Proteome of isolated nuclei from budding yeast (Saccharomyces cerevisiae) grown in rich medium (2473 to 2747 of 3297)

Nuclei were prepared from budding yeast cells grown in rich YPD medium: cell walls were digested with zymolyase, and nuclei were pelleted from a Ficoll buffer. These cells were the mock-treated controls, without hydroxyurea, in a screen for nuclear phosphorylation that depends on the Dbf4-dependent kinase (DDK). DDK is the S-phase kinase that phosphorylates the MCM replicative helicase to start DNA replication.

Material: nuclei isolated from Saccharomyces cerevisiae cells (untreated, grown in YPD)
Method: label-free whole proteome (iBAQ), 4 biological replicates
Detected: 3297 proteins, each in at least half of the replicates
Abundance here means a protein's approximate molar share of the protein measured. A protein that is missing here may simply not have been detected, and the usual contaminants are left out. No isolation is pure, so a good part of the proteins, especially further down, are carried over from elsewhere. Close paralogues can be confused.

Gene	Amount (ppm)	Usual location
TDA2	9.4	cytoplasm and cell projection
STV1	9.4	endosome membrane and Golgi
HUG1	9.4	cytoplasm and nucleus
FOB1	9.4	nucleus and nucleolus
YPR148C	9.4	cytoplasm
NOP19	9.4	nucleus and nucleolus
GCN3	9.3	cytoplasm and cytosol
OSH2	9.3	cell membrane and endoplasmic reticulum
RGD2	9.3	
BRN1	9.3	nucleus and cytoplasm
MLP2	9.3	nucleus and cytoplasm
YPS7	9.2	cytoplasm and endoplasmic reticulum
CHS1	9.2	cell membrane
PGD1	9.2	nucleus
TRS20	9.2	Golgi and endoplasmic reticulum
PNT1	9.2	mitochondrion
GYP1	9.2	Golgi
SNX4	9.1	cytoplasm and cytosol
PRP46	9.1	cytoplasm and nucleus
GSH1	9.1	
TY1B-PR1	9.1	cytoplasm and nucleus
ARL3	9	Golgi
DAT1	9	
IRC24	9	
ENB1	9	endosome membrane
RME1	9	nucleus
MAM3	8.9	vacuole
DHR2	8.9	nucleus and nucleolus
CHS3	8.8	cell membrane and bud neck
GGA1	8.8	Golgi
SER3	8.8	
RCO1	8.8	nucleus
RRP46	8.8	cytoplasm and nucleus
LYS2	8.8	
PEX30	8.8	peroxisome
RGI1	8.8	cell membrane
DAS2	8.7	cytoplasm and nucleus
EFM2	8.7	cytoplasm
RRG8	8.7	mitochondrion
TMC1	8.7	nucleus
VSB1	8.7	vacuole
VPS5	8.7	cytoplasm and Golgi
STE20	8.6	cytoplasm and nucleus
FUI1	8.6	membrane
ELP4	8.6	cytoplasm and nucleus
SED4	8.6	endoplasmic reticulum and Golgi
DCN1	8.6	
PLP1	8.6	cytoplasm
TRP4	8.6	
MPP6	8.6	nucleus
RHO4	8.5	cell membrane
SPT7	8.5	nucleus
TVP23	8.5	Golgi
RAT1	8.5	nucleus
TFC1	8.5	nucleus
ASI1	8.4	nucleus
HOS3	8.4	nucleus
FAD1	8.4	cytoplasm
FLC2	8.4	endoplasmic reticulum
PPM1	8.4	
PDC2	8.4	
YHR097C	8.4	cytoplasm and nucleus
PEP5	8.3	vacuole
RAD50	8.3	nucleus and chromosome
EAF7	8.3	nucleus
UFE1	8.3	endoplasmic reticulum
GRE2	8.3	cytoplasm and nucleus
JJJ3	8.3	cytoplasm and nucleus
CCR4	8.2	cytoplasm and nucleus
POP8	8.2	nucleus
YIL002W-A	8.2	
SLA1	8.2	nucleus and cell membrane
RAX1	8.2	cell membrane and bud neck
COY1	8.2	Golgi
HEL2	8.2	cytoplasm
SST2	8.1	
YNL320W	8.1	mitochondrion
NMA111	8.1	nucleus
MCM16	8.1	nucleus and chromosome
GCD2	8	cytoplasm and cytosol
LTV1	8	nucleus and cytoplasm
MTR3	8	cytoplasm and nucleus
DGA1	8	lipid droplet and endoplasmic reticulum
PEX3	7.9	peroxisome
HBN1	7.9	cytoplasm and nucleus
SKI8	7.9	cytoplasm and nucleus
YTH1	7.9	nucleus
UGA1	7.9	cytoplasm
CDC14	7.9	nucleus and nucleolus
BMT5	7.9	nucleus and nucleolus
TPO1	7.8	cell membrane
HDA1	7.8	nucleus
GAT1	7.8	nucleus
TPT1	7.8	
TFA1	7.8	nucleus
AVT1	7.8	vacuole
DIA4	7.8	mitochondrion
PRE4	7.8	cytoplasm and nucleus
HFI1	7.8	nucleus
JEM1	7.7	endoplasmic reticulum and nucleus
RSM18	7.7	mitochondrion
KTR7	7.7	membrane
ORC1	7.6	nucleus
GLG1	7.6	cytoplasm and vacuole
AAC3	7.6	mitochondrion
SLM5	7.6	mitochondrion
CBT1	7.6	mitochondrion
DUR1,2	7.6	
MYO1	7.6	
MSH1	7.6	mitochondrion
YGR250C	7.6	
RLM1	7.6	nucleus
ORC2	7.6	nucleus
NST1	7.5	cytoplasm
SDH8	7.5	mitochondrion
SIR3	7.5	nucleus
SEC1	7.5	
MSO1	7.5	
ROM1	7.5	
PDE2	7.4	
SIR2	7.4	nucleus and nucleolus
SMC2	7.4	nucleus and cytoplasm
SPP41	7.4	nucleus
GPT2	7.4	lipid droplet and endoplasmic reticulum
UBX5	7.4	nucleus and cytoplasm
FIP1	7.4	nucleus
APN2	7.3	nucleus
HOT13	7.3	mitochondrion
TMA108	7.3	cytoplasm
TDH1	7.3	cytoplasm
ECM16	7.3	nucleus and nucleolus
BUD6	7.2	
MED7	7.2	nucleus
FOL3	7.1	cytoplasm
MRX3	7.1	mitochondrion
CTI6	7.1	nucleus
IWR1	7	cytoplasm and nucleus
YDL086W	7	
FET5	7	cell membrane
PKC1	7	
LCB3	7	endoplasmic reticulum
YBP2	7	cytoplasm
USO1	7	cytoplasm and cytoskeleton
KEL1	7	
CTK2	7	nucleus and nucleolus
YBR287W	6.9	membrane
GLE1	6.9	nucleus and nuclear pore complex
SEC9	6.9	
CSE1	6.9	cytoplasm and nucleus
SSL1	6.9	nucleus
ARO9	6.9	cytoplasm
PGC1	6.8	mitochondrion and lipid droplet
TNA1	6.8	membrane
MPC2/MPC3	6.8	mitochondrion
SNA3	6.8	membrane and late endosome membrane
GTB1	6.8	endoplasmic reticulum
MUD2	6.8	
GUP1	6.8	cell membrane and endoplasmic reticulum
VRP1	6.8	cytoplasm and cytoskeleton
RRP36	6.8	nucleus and nucleolus
YDC1	6.8	endoplasmic reticulum
MEF2	6.7	mitochondrion
YSH1	6.7	nucleus
PIN3	6.7	cytoplasm and nucleus
CTF8	6.7	nucleus
MNN4	6.7	Golgi
STB1	6.7	cytoplasm and nucleus
BEM2	6.6	
MLF3	6.6	cytoplasm
BIK1	6.6	cytoplasm and cytoskeleton
TFS1	6.6	cytoplasm
RAM2	6.6	cytoplasm
YEA6	6.5	mitochondrion
MSS2	6.5	mitochondrion
GCR2	6.5	nucleus
ASI3	6.5	nucleus
TAH18	6.5	cytoplasm and mitochondrion
SHE4	6.5	cytoplasm
BUG1	6.5	cytoplasm and Golgi
FAL1	6.5	nucleus and nucleolus
BOI2	6.5	bud and bud neck
IRC6	6.5	
SNF1	6.5	cytoplasm and nucleus
APE4	6.4	cytoplasm and vacuole
SAP190	6.4	cytoplasm
YLR326W	6.4	membrane
YHR138C	6.4	
MRL1	6.4	Golgi and endosome membrane
ATG13	6.4	cytoplasm and preautophagosomal structure
SRL2	6.4	cytoplasm and nucleus
MSC3	6.3	cell membrane
RIO2	6.3	cytoplasm and nucleus
EFM1	6.3	cytoplasm
GPI11	6.3	endoplasmic reticulum
NMD2	6.3	cytoplasm
GEM1	6.3	mitochondrion
DNF1	6.3	cell membrane and endosome membrane
MMR1	6.3	bud tip and bud neck
SER2	6.3	
URK1	6.2	cytoplasm and nucleus
NBP2	6.2	cytoplasm
TAF8	6.2	nucleus
RPL40B/RPL40A	6.2	cytoplasm and nucleus
MRX6	6.2	mitochondrion
ALG3	6.2	endoplasmic reticulum
TFB3	6.2	nucleus
SNG1	6.2	membrane
AIM25	6.2	mitochondrion
SGV1	6.2	nucleus
NNF1	6.1	nucleus and chromosome
BNI5	6.1	cytoplasm and bud neck
CDC45	6.1	nucleus
CAC2	6.1	nucleus
SWI1	6.1	nucleus
HST2	6.1	cytoplasm and nucleus
RAM1	6.1	cytoplasm
SCS3	6.1	endoplasmic reticulum
DOM34	6.1	cytoplasm
VHR2	6	nucleus
TOS7	6	vacuole and cell membrane
SPT8	6	nucleus
CAF40	6	cytoplasm and nucleus
HEM13	6	cytoplasm
SLD5	6	nucleus
HSP26	5.9	
MOD5	5.9	cytoplasm and mitochondrion
CNA1	5.9	
NTE1	5.9	endoplasmic reticulum and lipid droplet
PIK1	5.9	nucleus and Golgi
CSE2	5.9	nucleus
SMB1	5.8	nucleus and cytoplasm
PHO81	5.8	cytoplasm and nucleus
TDA3	5.8	cytoplasm and late endosome
PFS2	5.7	nucleus
SKT5	5.7	cell membrane
TY1B-JR1	5.7	cytoplasm and nucleus
GLO4	5.7	mitochondrion
SWA2	5.7	cytoplasm and endoplasmic reticulum
BRE2	5.7	nucleus and chromosome
RAX2	5.7	cell membrane and bud neck
YNL050C	5.7	
RFM1	5.7	nucleus
SOL1	5.7	cytoplasm and nucleus
VPS17	5.7	endomembrane system
SAP1	5.7	
MRC1	5.6	nucleus
AMD1	5.6	
SOK2	5.6	nucleus
CWC15	5.6	nucleus
OPT1	5.6	cell membrane
RAD53	5.6	nucleus
MTG2	5.6	mitochondrion
YGL140C	5.6	membrane
BPL1	5.6	cytoplasm
MEH1	5.6	vacuole
IMP1	5.6	mitochondrion
LDB17	5.5	cytoplasm and bud
VPS33	5.5	vacuole
CWC22	5.5	cytoplasm and nucleus
LEC1	5.5	endoplasmic reticulum and lipid droplet
YNL040W	5.5	
MNT3	5.4	Golgi
BRL1	5.4	nucleus
PUS1	5.4	nucleus
CAF4	5.4	mitochondrion
YAF9	5.4	cytoplasm and nucleus
KAR3	5.3	cytoplasm and cytoskeleton
MSC1	5.3	
NAB6	5.3	cytoplasm
ASF1	5.3	nucleus
FHL1	5.3	nucleus
BOI1	5.3	bud and bud neck
APM3	5.3	Golgi and cytoplasmic vesicle membrane
CNE1	5.3	endoplasmic reticulum
MTD1	5.2	cytoplasm and nucleus